YBX1 (Y-box binding protein 1) in Felis catus [A0A337SIW1]

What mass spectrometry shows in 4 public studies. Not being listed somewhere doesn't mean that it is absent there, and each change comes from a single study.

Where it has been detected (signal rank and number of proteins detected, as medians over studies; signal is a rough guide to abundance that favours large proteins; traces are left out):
renal cortex | no. 1300 of 2600 (1 study)
blood serum | no. 1000 of 1600 (1 study)
renal medulla | no. 1300 of 2400 (1 study)
skeletal muscle | no. 1300 of 2100 (1 study)
oocytes | no. 1700 of 3200 (1 study)